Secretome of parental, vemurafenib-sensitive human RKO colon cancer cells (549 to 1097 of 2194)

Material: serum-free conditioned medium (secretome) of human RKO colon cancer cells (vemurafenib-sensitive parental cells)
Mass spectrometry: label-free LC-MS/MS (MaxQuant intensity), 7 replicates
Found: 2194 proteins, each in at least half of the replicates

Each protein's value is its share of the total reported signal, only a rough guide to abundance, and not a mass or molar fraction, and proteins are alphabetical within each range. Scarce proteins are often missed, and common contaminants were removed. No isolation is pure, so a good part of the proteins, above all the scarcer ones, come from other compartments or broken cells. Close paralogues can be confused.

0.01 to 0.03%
ACAA2 3-ketoacyl-CoA thiolase, mitochondrial
ACE Angiotensin-converting enzyme
ACO2 Aconitate hydratase, mitochondrial
ACTL6A Actin-like protein 6A
ACTR1A Alpha-centractin
ACY1 Aminoacylase-1
ADSL Adenylosuccinate lyase
AGA N(4)-(beta-N-acetylglucosaminyl)-L-asparaginase
AGL Glycogen debranching enzyme
AGO2 Protein argonaute-2
AHNAK Neuroblast differentiation-associated protein AHNAK
ALDH2 Aldehyde dehydrogenase, mitochondrial
ANP32E Acidic leucine-rich nuclear phosphoprotein 32 family member E
AP2A2 AP-2 complex subunit alpha-2
AP2M1 AP-2 complex subunit mu
APC Adenomatous polyposis coli protein
ARF1/ARF3 ADP-ribosylation factor 1
ARMT1 Damage-control phosphatase ARMT1
ARPC1A Actin-related protein 2/3 complex subunit 1A
ATP6V1A V-type proton ATPase catalytic subunit A
ATP6V1B2 V-type proton ATPase subunit B, brain isoform
B4GALT1 Beta-1,4-galactosyltransferase 1
B4GALT5 Beta-1,4-galactosyltransferase 5
BANF1 Barrier-to-autointegration factor
BLVRA Biliverdin reductase A
BMP1 Bone morphogenetic protein 1
BZW2 eIF5-mimic protein 1
CA13 Carbonic anhydrase 13
CAB39 Calcium-binding protein 39
CAPN1 Calpain-1 catalytic subunit
CAPN6 Calpain-6
CAPRIN1 Caprin-1
CAPZA2 F-actin-capping protein subunit alpha-2
CARS1 Cysteine--tRNA ligase, cytoplasmic
CDV3 Protein CDV3 homolog
CFL2 Cofilin-2
CHID1 Chitinase domain-containing protein 1
CHORDC1 Cysteine and histidine-rich domain-containing protein 1
CHST14 Carbohydrate sulfotransferase 14
CMBL Carboxymethylenebutenolidase homolog
CNBP CCHC-type zinc finger nucleic acid binding protein
COLGALT1 Procollagen galactosyltransferase 1
COPB1 Coatomer subunit beta
COPB2 Coatomer subunit beta'
COPG1 Coatomer subunit gamma-1
COPS2 COP9 signalosome complex subunit 2
CORO1A Coronin-1A
CPD Carboxypeptidase D
CPPED1 Serine/threonine-protein phosphatase CPPED1
CRK Adapter molecule crk
CSRP1 Cysteine and glycine-rich protein 1
CTH Cystathionine gamma-lyase
CTPS1 CTP synthase 1
CTSH Pro-cathepsin H
CTSV Cathepsin L2
CUL2 Cullin-2
DDX1 ATP-dependent RNA helicase DDX1
DDX21 Nucleolar RNA helicase 2
DDX6 Probable ATP-dependent RNA helicase DDX6
DHX15 ATP-dependent RNA helicase DHX15
DNAH14 Dynein axonemal heavy chain 14
DNAH8 Dynein axonemal heavy chain 8
DNAJC2 DnaJ homolog subfamily C member 2
DNAJC8 DnaJ homolog subfamily C member 8
DNPEP Aspartyl aminopeptidase
DPP7 Dipeptidyl peptidase 2
DPYSL2 Dihydropyrimidinase-related protein 2
EEA1 Early endosome antigen 1
EIF2A Eukaryotic translation initiation factor 2A
EIF2S1 Eukaryotic translation initiation factor 2 subunit 1
EIF3E Eukaryotic translation initiation factor 3 subunit E
EIF3H Eukaryotic translation initiation factor 3 subunit H
EIF3I Eukaryotic translation initiation factor 3 subunit I
EIF3M Eukaryotic translation initiation factor 3 subunit M
EIF4A2 Eukaryotic initiation factor 4A-II
EIF4B Eukaryotic translation initiation factor 4B
EIF4G1 Eukaryotic translation initiation factor 4 gamma 1
EIF5 Eukaryotic translation initiation factor 5
EIF5B Eukaryotic translation initiation factor 5B
EPHB2 Ephrin type-B receptor 2
EPHB4 Ephrin type-B receptor 4
EXT1 Exostosin-1
FAT1 Protocadherin Fat 1
FUCA1 Tissue alpha-L-fucosidase
FUS RNA-binding protein FUS
G6PD Glucose-6-phosphate 1-dehydrogenase
GALNT2 Polypeptide N-acetylgalactosaminyltransferase 2
GCLC Glutamate--cysteine ligase catalytic subunit
GEMIN5 Gem-associated protein 5
GLA Alpha-galactosidase A
GLB1 Beta-galactosidase
GM2A Ganglioside GM2 activator
GMFB Glia maturation factor beta
GMPR2 GMP reductase 2
GMPS GMP synthase [glutamine-hydrolyzing]
GNAI2 Guanine nucleotide-binding protein G(i) subunit alpha-2
GPC4 Glypican-4
GRPEL1 GrpE protein homolog 1, mitochondrial
GSPT1 Eukaryotic peptide chain release factor GTP-binding subunit ERF3A
GSTM3 Glutathione S-transferase Mu 3
HEBP2 Heme-binding protein 2
HLA-B HLA class I histocompatibility antigen, B alpha chain
HNRNPA0 Heterogeneous nuclear ribonucleoprotein A0
HNRNPA3 Heterogeneous nuclear ribonucleoprotein A3
HNRNPF Heterogeneous nuclear ribonucleoprotein F
HSPA4L Heat shock 70 kDa protein 4L
IFI16 Gamma-interferon-inducible protein 16
IGFBP2 Insulin-like growth factor-binding protein 2
IGSF8 Immunoglobulin superfamily member 8
IMPDH2 Inosine-5'-monophosphate dehydrogenase 2
IPO9 Importin-9
ITGB1 Integrin beta-1
KDM3B Lysine-specific demethylase 3B
KPNA2 Importin subunit alpha-1
KTN1 Kinectin
LASP1 LIM and SH3 domain protein 1
LEMD3 Inner nuclear membrane protein Man1
LMNB2 Lamin-B2
LNPEP Leucyl-cystinyl aminopeptidase
LRPAP1 Alpha-2-macroglobulin receptor-associated protein
LRPPRC Leucine-rich PPR motif-containing protein, mitochondrial
LRRC47 Leucine-rich repeat-containing protein 47
LRRFIP1 Leucine-rich repeat flightless-interacting protein 1
LTBP1 Latent-transforming growth factor beta-binding protein 1
LTBP3 Latent-transforming growth factor beta-binding protein 3
MACF1 Microtubule-actin cross-linking factor 1, isoforms 1/2/3/4/5
MAGOHB Protein mago nashi homolog 2
MANF Mesencephalic astrocyte-derived neurotrophic factor
MAP4 Microtubule-associated protein 4
MAPRE1 Microtubule-associated protein RP/EB family member 1
MARCKSL1 MARCKS-related protein
MATR3 Matrin-3
MCM6 DNA replication licensing factor MCM6
METRNL Meteorin-like protein
MFGE8 Lactadherin
MGAT1 Alpha-1,3-mannosyl-glycoprotein 2-beta-N-acetylglucosaminyltransferase
MGAT2 Alpha-1,6-mannosyl-glycoprotein 2-beta-N-acetylglucosaminyltransferase
NACA Nascent polypeptide-associated complex subunit alpha
NAGA Alpha-N-acetylgalactosaminidase
NAGK N-acetyl-D-glucosamine kinase
NAP1L4 Nucleosome assembly protein 1-like 4
NAPRT Nicotinate phosphoribosyltransferase
NAXE NAD(P)H-hydrate epimerase
NCR3LG1 Natural cytotoxicity triggering receptor 3 ligand 1
NDUFAB1 Acyl carrier protein, mitochondrial
NECTIN1 Nectin-1
NECTIN2 Nectin-2
NIT2 Omega-amidase NIT2
NQO2 Ribosyldihydronicotinamide dehydrogenase [quinone]
NT5DC1 5'-nucleotidase domain-containing protein 1
NUCKS1 Nuclear ubiquitous casein and cyclin-dependent kinase substrate 1
NUP88 Nuclear pore complex protein Nup88
OAF Out at first protein homolog
OTUB1 Ubiquitin thioesterase OTUB1
PCBP1 Poly(rC)-binding protein 1
PCDHB13 Protocadherin beta-13
PCMT1 Protein-L-isoaspartate(D-aspartate) O-methyltransferase
PDAP1 28 kDa heat- and acid-stable phosphoprotein
PDIA6 Protein disulfide-isomerase A6
PDXK Pyridoxal kinase
PFKP ATP-dependent 6-phosphofructokinase, platelet type
PGLS 6-phosphogluconolactonase
PGM3 Phosphoacetylglucosamine mutase
PITPNB Phosphatidylinositol transfer protein beta isoform
PLA2G15 Lysosomal phospholipase A and acyltransferase
PLBD1 Phospholipase B-like 1
PLCB3 1-phosphatidylinositol 4,5-bisphosphate phosphodiesterase beta-3
PLXNB2 Plexin-B2
PPAT Amidophosphoribosyltransferase
PPIC Peptidyl-prolyl cis-trans isomerase C
PPID Peptidyl-prolyl cis-trans isomerase D
PPM1G Protein phosphatase 1G
PPP1R14B Protein phosphatase 1 regulatory subunit 14B
PPT1 Palmitoyl-protein thioesterase 1
PPT2 Lysosomal thioesterase PPT2
PRDX3 Thioredoxin-dependent peroxide reductase, mitochondrial
PRMT5 Protein arginine N-methyltransferase 5
PSMC4 26S proteasome regulatory subunit 6B
PSMC5 26S proteasome regulatory subunit 8
PSMC6 26S proteasome regulatory subunit 10B
PSMD11 26S proteasome non-ATPase regulatory subunit 11
PSMD12 26S proteasome non-ATPase regulatory subunit 12
PSMD13 26S proteasome non-ATPase regulatory subunit 13
PSMD7 26S proteasome non-ATPase regulatory subunit 7
PSPH Phosphoserine phosphatase
PTBP1 Polypyrimidine tract-binding protein 1
PTMS Parathymosin
PTPRK Receptor-type tyrosine-protein phosphatase kappa
PUF60 Poly(U)-binding-splicing factor PUF60
PYGB Glycogen phosphorylase, brain form
QARS1 Glutamine--tRNA ligase
QNG1 Queuosine 5'-phosphate N-glycosylase/hydrolase
RAB11B/RAB11A Ras-related protein Rab-11B
RAB7A Ras-related protein Rab-7a
RAC1/RAC3/RAC2 Ras-related C3 botulinum toxin substrate 1
RANGAP1 Ran GTPase-activating protein 1
RAP1B/RAP1BL Ras-related protein Rap-1b
RBBP7 Histone-binding protein RBBP7
RBM28 RNA-binding protein 28
RBM8A RNA-binding protein 8A
RBMX RNA-binding motif protein, X chromosome
RCC1 Regulator of chromosome condensation
RCC2 Protein RCC2
RCN1 Reticulocalbin-1
REXO2 Oligoribonuclease, mitochondrial
RHOA Transforming protein RhoA
RNPEP Aminopeptidase B
RO60 RNA-binding protein RO60
ROCK2 Rho-associated protein kinase 2
RPGRIP1 X-linked retinitis pigmentosa GTPase regulator-interacting protein 1
RPIA Ribose-5-phosphate isomerase
RPL12 Large ribosomal subunit protein uL11
RPS3 Small ribosomal subunit protein uS3
RPSA Small ribosomal subunit protein uS2
RRP9 U3 small nucleolar RNA-interacting protein 2
RTCB RNA-splicing ligase RtcB homolog
RUVBL2 RuvB-like 2
S100A8 Protein S100-A8
SARS1 Serine--tRNA ligase, cytoplasmic
SBDS Ribosome maturation protein SBDS
SEMA4B Semaphorin-4B
SEMA4C Semaphorin-4C
SEPTIN11 Septin-11
SEPTIN2 Septin-2
SEPTIN6 Septin-6
SEPTIN7 Septin-7
SERBP1 SERPINE1 mRNA-binding protein 1
SERPINB8 Serpin B8
SERPINI1 Neuroserpin
SF3A1 Splicing factor 3A subunit 1
SGSH N-sulphoglucosamine sulphohydrolase
SKP1 S-phase kinase-associated protein 1
SLC1A5 Neutral amino acid transporter B(0)
SLC35F3 Solute carrier family 35 member F3
SLC39A10 Zinc transporter ZIP10
SMPDL3A Cyclic GMP-AMP phosphodiesterase SMPDL3A
SNAP23 Synaptosomal-associated protein 23
SNRNP200 U5 small nuclear ribonucleoprotein 200 kDa helicase
SNRPD2 Small nuclear ribonucleoprotein Sm D2
SNRPD3 Small nuclear ribonucleoprotein Sm D3
SRC Proto-oncogene tyrosine-protein kinase Src
SRP14 Signal recognition particle 14 kDa protein
STRAP Serine-threonine kinase receptor-associated protein
SUB1 Activated RNA polymerase II transcriptional coactivator p15
SUMF2 Inactive C-alpha-formylglycine-generating enzyme 2
TBL1XR1 F-box-like/WD repeat-containing protein TBL1XR1
TCOF1 Treacle protein
TGFB1 Transforming growth factor beta-1 proprotein
THUMPD1 THUMP domain-containing protein 1
TIGAR Fructose-2,6-bisphosphatase TIGAR
TMEM132A Transmembrane protein 132A
TMPO Lamina-associated polypeptide 2, isoform alpha
TMSB4X Thymosin beta-4
TNPO3 Transportin-3
TOP1 DNA topoisomerase 1
TSNAX Translin-associated protein X
TTLL12 Tubulin--tyrosine ligase-like protein 12
TUBB Tubulin beta chain
TUBB8 Tubulin beta-8 chain
TWF1 Twinfilin-1
TXNDC12 Thioredoxin domain-containing protein 12
TXNL4A Thioredoxin-like protein 4A
U2AF2 Splicing factor U2AF 65 kDa subunit
UBE2K Ubiquitin-conjugating enzyme E2 K
UBE2N/UBE2NL Ubiquitin-conjugating enzyme E2 N
UCHL3 Ubiquitin carboxyl-terminal hydrolase isozyme L3
USP5 Ubiquitin carboxyl-terminal hydrolase 5
USP7 Ubiquitin carboxyl-terminal hydrolase 7
VAPA Vesicle-associated membrane protein-associated protein A
VARS1 Valine--tRNA ligase
VASP Vasodilator-stimulated phosphoprotein
VEGFA Vascular endothelial growth factor A, long form
VGF Neurosecretory protein VGF
VPS26A Vacuolar protein sorting-associated protein 26A
VPS35 Vacuolar protein sorting-associated protein 35
WDR12 Ribosome biogenesis protein WDR12
XPO7 Exportin-7
XYLT2 Xylosyltransferase 2
YWHAH 14-3-3 protein eta
ZNF638 Zinc finger protein 638

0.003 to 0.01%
AAMP Angio-associated migratory cell protein
AASDHPPT L-aminoadipate-semialdehyde dehydrogenase-phosphopantetheinyl transferase
ABCE1 ATP-binding cassette sub-family E member 1
ABHD14B Putative protein-lysine deacylase ABHD14B
ADAM9 Disintegrin and metalloproteinase domain-containing protein 9
ADK Adenosine kinase
ADPRS ADP-ribosylhydrolase ARH3
ALAD Delta-aminolevulinic acid dehydratase
ANG Angiogenin
API5 Apoptosis inhibitor 5
APLP1 Amyloid beta precursor like protein 1
ARPC3 Actin-related protein 2/3 complex subunit 3
ARPC5 Actin-related protein 2/3 complex subunit 5
ARPC5L Actin-related protein 2/3 complex subunit 5-like protein
ARSA Arylsulfatase A
ASL Argininosuccinate lyase
ASS1 Argininosuccinate synthase
ATP5F1A ATP synthase F(1) complex subunit alpha, mitochondrial
ATP6V1C1 V-type proton ATPase subunit C 1
AZGP1 Zinc-alpha-2-glycoprotein
B3GNT2 N-acetyllactosaminide beta-1,3-N-acetylglucosaminyltransferase 2
BCAT2 Branched-chain-amino-acid aminotransferase, mitochondrial
BLVRB Flavin reductase (NADPH)
BRD4/BRD2 Bromodomain-containing protein 4
BROX BRO1 domain-containing protein BROX
BTD Biotinidase
BTF3 Transcription factor BTF3
BUB3 Mitotic checkpoint protein BUB3
CADM1 Cell adhesion molecule 1
CADM4 Cell adhesion molecule 4
CALD1 Caldesmon
CANX Calnexin
CAPNS1 Calpain small subunit 1
CAT Catalase
CBX1 Chromobox protein homolog 1
CCAR2 Cell cycle and apoptosis regulator protein 2
CD151 CD151 antigen
CD59 CD59 glycoprotein
CDK2 Cyclin-dependent kinase 2
CKAP5 Cytoskeleton-associated protein 5
CLUH Clustered mitochondria protein homolog
CNPY2 Protein canopy homolog 2
COPE Coatomer subunit epsilon
COPS3 COP9 signalosome complex subunit 3
COPS4 COP9 signalosome complex subunit 4
COPS5 COP9 signalosome complex subunit 5
COPS6 COP9 signalosome complex subunit 6
CPNE3 Copine-3
CRABP2 Cellular retinoic acid-binding protein 2
CRAT Carnitine O-acetyltransferase
CREG1 Protein CREG1
CRKL Crk-like protein
CSF1 Macrophage colony-stimulating factor 1
CSTB Cystatin-B
CTBS Di-N-acetylchitobiase
CTTN Src substrate cortactin
CUTA Protein CutA
CUTC Copper homeostasis protein cutC homolog
CYFIP1 Cytoplasmic FMR1-interacting protein 1
DBN1 Drebrin
DCBLD2 Discoidin, CUB and LCCL domain-containing protein 2
DCPS m7GpppX diphosphatase
DCTD Deoxycytidylate deaminase
DCTN1 Dynactin subunit 1
DDT/DDTL D-dopachrome decarboxylase
DDX23 Probable ATP-dependent RNA helicase DDX23
DDX42 ATP-dependent RNA helicase DDX42
DIP2B Disco-interacting protein 2 homolog B
DIS3 Exosome complex exonuclease RRP44
DNPH1 5-hydroxymethyl-dUMP N-hydrolase
DPP9 Dipeptidyl peptidase 9
DYNC1I2 Cytoplasmic dynein 1 intermediate chain 2
ECH1 Delta(3,5)-Delta(2,4)-dienoyl-CoA isomerase, mitochondrial
ECHS1 Enoyl-CoA hydratase, mitochondrial
EFHD2 EF-hand domain-containing protein D2
EFNA1 Ephrin-A1
EFNB1 Ephrin-B1
EIF2S2 Eukaryotic translation initiation factor 2 subunit 2
EIF3F Eukaryotic translation initiation factor 3 subunit F
EIF3G Eukaryotic translation initiation factor 3 subunit G
EIF3K Eukaryotic translation initiation factor 3 subunit K
EIF4E Eukaryotic translation initiation factor 4E
ENTPD7 Ectonucleoside triphosphate diphosphohydrolase 7
EPB41L2 Band 4.1-like protein 2
ERO1A ERO1-like protein alpha
ERP29 Endoplasmic reticulum resident protein 29
ESM1 Endothelial cell-specific molecule 1
EWSR1 RNA-binding protein EWS
EXOSC2 Exosome complex component RRP4
EXOSC4 Exosome complex component RRP41
EXOSC7 Exosome complex component RRP42
FAHD1 Oxaloacetate tautomerase FAHD1, mitochondrial
FAM120A Constitutive coactivator of PPAR-gamma-like protein 1
FAM20B Glycosaminoglycan xylosylkinase
FARSB Phenylalanine--tRNA ligase beta subunit
FEN1 Flap endonuclease 1
FHL2 Four and a half LIM domains protein 2
FKBP10 Peptidyl-prolyl cis-trans isomerase FKBP10
FKBP3 Peptidyl-prolyl cis-trans isomerase FKBP3
FN1 Fibronectin
FSTL3 Follistatin-related protein 3
FTH1 Ferritin heavy chain
FUT11 GDP-fucose protein O-fucosyltransferase 4
G3BP2 Ras GTPase-activating protein-binding protein 2
GCNT1 Beta-1,3-galactosyl-O-glycosyl-glycoprotein beta-1,6-N-acetylglucosaminyltransferase
GCSH Glycine cleavage system H protein, mitochondrial
GDF15 Growth/differentiation factor 15
GET3 ATPase GET3
GNB1 Guanine nucleotide-binding protein G(I)/G(S)/G(T) subunit beta-1
GNPDA2 Glucosamine-6-phosphate deaminase 2
GNPNAT1 Glucosamine 6-phosphate N-acetyltransferase
GPS1 COP9 signalosome complex subunit 1
GRB2 Growth factor receptor-bound protein 2
GSTM1 Glutathione S-transferase Mu 1
GYG1 Glycogenin-1
GYS1 Glycogen [starch] synthase, muscle
H1-2 Histone H1.2
HABP2 Factor VII-activating protease
HAGH Hydroxyacylglutathione hydrolase, mitochondrial
HAT1 Histone acetyltransferase type B catalytic subunit
HGS Hepatocyte growth factor-regulated tyrosine kinase substrate
HINT1 Adenosine 5'-monophosphoramidase HINT1
HNRNPDL Heterogeneous nuclear ribonucleoprotein D-like
HSPB1 Heat shock protein beta-1
ICAM1 Intercellular adhesion molecule 1
IL13RA2 Interleukin-13 receptor subunit alpha-2
IL6ST Interleukin-6 receptor subunit beta
ISG15 Ubiquitin-like protein ISG15
KPNA3 Importin subunit alpha-4
KPNA4 Importin subunit alpha-3
LACTB2 Endoribonuclease LACTB2
LAMB3 Laminin subunit beta-3
LAMP1 Lysosome-associated membrane glycoprotein 1
LAMP2 Lysosome-associated membrane glycoprotein 2
LIPA Lysosomal acid lipase/cholesteryl ester hydrolase
LMNB1 Lamin-B1
LSM2 U6 snRNA-associated Sm-like protein LSm2
LSM3 U6 snRNA-associated Sm-like protein LSm3
LSM8 U6 snRNA-associated Sm-like protein LSm8
LSR Lipolysis-stimulated lipoprotein receptor
MACROH2A1 Core histone macro-H2A.1
MAN1B1 Endoplasmic reticulum mannosyl-oligosaccharide 1,2-alpha-mannosidase
MAPK14 Mitogen-activated protein kinase 14
MARCKS Myristoylated alanine-rich C-kinase substrate
MARS1 Methionine--tRNA ligase, cytoplasmic
MAT2B Methionine adenosyltransferase 2 subunit beta
MCM2 DNA replication licensing factor MCM2
MCM4 DNA replication licensing factor MCM4
ME2 NAD-dependent malic enzyme, mitochondrial
MEMO1 Protein MEMO1
METAP2 Methionine aminopeptidase 2
MIF Macrophage migration inhibitory factor
MMP14 Matrix metalloproteinase-14
MTDH Protein LYRIC
MYL12A/MYL12B/MYL9 Myosin regulatory light chain 12A
NAA10 N-alpha-acetyltransferase 10
NAA25 N-alpha-acetyltransferase 25, NatB auxiliary subunit
NAE1 NEDD8-activating enzyme E1 regulatory subunit
NAGLU Alpha-N-acetylglucosaminidase
NCBP1 Nuclear cap-binding protein subunit 1
NCKAP1 Nck-associated protein 1
NHERF1 Na(+)/H(+) exchange regulatory cofactor NHE-RF1
NIF3L1 NIF3-like protein 1
NMT1 Glycylpeptide N-tetradecanoyltransferase 1
NOLC1 Nucleolar and coiled-body phosphoprotein 1
NOMO1/NOMO3/NOMO2 BOS complex subunit NOMO1
NONO Non-POU domain-containing octamer-binding protein
NOTCH2 Neurogenic locus notch homolog protein 2
NPLOC4 Nuclear protein localization protein 4 homolog
NPM3 Nucleoplasmin-3
NQO1 NAD(P)H dehydrogenase [quinone] 1
NR1D2 Nuclear receptor subfamily 1 group D member 2
NSFL1C NSFL1 cofactor p47
NUDT2 Bis(5'-nucleosyl)-tetraphosphatase [asymmetrical]
NUDT21 Cleavage and polyadenylation specificity factor subunit 5
OPA1 Dynamin-like GTPase OPA1, mitochondrial
PACSIN2 Protein kinase C and casein kinase substrate in neurons protein 2
PCDHB8 Protocadherin beta-8
PDCD5 Programmed cell death protein 5
PDGFRL Platelet-derived growth factor receptor-like protein
PDS5A Sister chromatid cohesion protein PDS5 homolog A
PFKM ATP-dependent 6-phosphofructokinase, muscle type
PFN2 Profilin-2
PGP Glycerol-3-phosphate phosphatase
PGRMC1 Membrane-associated progesterone receptor component 1
PHGDH D-3-phosphoglycerate dehydrogenase
PHPT1 14 kDa phosphohistidine phosphatase
PITHD1 PITH domain-containing protein 1
PLAT Tissue-type plasminogen activator
PLRG1 Pleiotropic regulator 1
PLS1 Plastin-1
PODXL Podocalyxin
POLR2H DNA-directed RNA polymerases I, II, and III subunit RPABC3
POMGNT1 Protein O-linked-mannose beta-1,2-N-acetylglucosaminyltransferase 1
PPIL1 Peptidyl-prolyl cis-trans isomerase-like 1
PPP1R7 Protein phosphatase 1 regulatory subunit 7
PPP2R2A Serine/threonine-protein phosphatase 2A 55 kDa regulatory subunit B alpha isoform
PPP2R5D Serine/threonine-protein phosphatase 2A 56 kDa regulatory subunit delta isoform
PPP6C Serine/threonine-protein phosphatase 6 catalytic subunit
PREPL Prolyl endopeptidase-like
PRKDC DNA-dependent protein kinase catalytic subunit
PRNP Major prion protein
PSMD14 26S proteasome non-ATPase regulatory subunit 14
PSME3 Proteasome activator complex subunit 3
PSPC1 Paraspeckle component 1
PTPRU Receptor-type tyrosine-protein phosphatase U
PURA Transcriptional activator protein Pur-alpha
RAB10/RAB13 Ras-related protein Rab-10
RECQL ATP-dependent DNA helicase Q1
RPA1 Replication protein A 70 kDa DNA-binding subunit
RPL11 Large ribosomal subunit protein uL5
RPS12 Small ribosomal subunit protein eS12
RPS20 Small ribosomal subunit protein uS10
RPS3A Small ribosomal subunit protein eS1
RRM1 Ribonucleoside-diphosphate reductase large subunit
RRM2B Ribonucleoside-diphosphate reductase subunit M2 B
RSU1 Ras suppressor protein 1
RTN4 Reticulon-4
RTN4RL2 Reticulon-4 receptor-like 2
S100A11 Protein S100-A11
S100A16 Protein S100-A16
SAFB Scaffold attachment factor B1
SEC23A Protein transport protein Sec23A
SEC23B Protein transport protein Sec23B
SEC24C Protein transport protein Sec24C
SEPHS1 Selenide, water dikinase 1
SEZ6L2 Seizure 6-like protein 2
SF1 Splicing factor 1
SGTA Small glutamine-rich tetratricopeptide repeat-containing protein alpha
SH3BGRL3 SH3 domain-binding glutamic acid-rich-like protein 3
SIL1 Nucleotide exchange factor SIL1
SLC39A6 Zinc transporter ZIP6
SMPD1 Sphingomyelin phosphodiesterase
SNRPD1 Small nuclear ribonucleoprotein Sm D1
SNRPF Small nuclear ribonucleoprotein F
SPP1 Osteopontin
SRPX Sushi repeat-containing protein SRPX
SRSF1 Serine/arginine-rich splicing factor 1
STMN1 Stathmin
STRBP Spermatid perinuclear RNA-binding protein
STXBP1 Syntaxin-binding protein 1
SWAP70 Switch-associated protein 70
TCEA1 Transcription elongation factor A protein 1
TCF4/TCF12 Transcription factor 4
TFG Protein TFG
TIPRL TIP41-like protein
TMA7 Translation machinery-associated protein 7
TNFRSF1A Tumor necrosis factor receptor superfamily member 1A
TP53I3 Quinone oxidoreductase PIG3
TPR Nucleoprotein TPR
TRIP10 Cdc42-interacting protein 4
TSG101 Tumor susceptibility gene 101 protein
TTN Titin
TUBA1C Tubulin alpha-1C chain
UBA2 SUMO-activating enzyme subunit 2
UBA3 NEDD8-activating enzyme E1 catalytic subunit
UBA6 Ubiquitin-like modifier-activating enzyme 6
UBE2I SUMO-conjugating enzyme UBC9
UBE2M NEDD8-conjugating enzyme Ubc12
UBLCP1 Ubiquitin-like domain-containing CTD phosphatase 1
UFD1 Ubiquitin recognition factor in ER-associated degradation protein 1
UGP2 UTP--glucose-1-phosphate uridylyltransferase
ULBP3 UL16-binding protein 3
USO1 General vesicular transport factor p115
USP8 Ubiquitin carboxyl-terminal hydrolase 8
VBP1 Prefoldin subunit 3
WBP11 WW domain-binding protein 11
WDR82 WD repeat-containing protein 82
XPNPEP1 Xaa-Pro aminopeptidase 1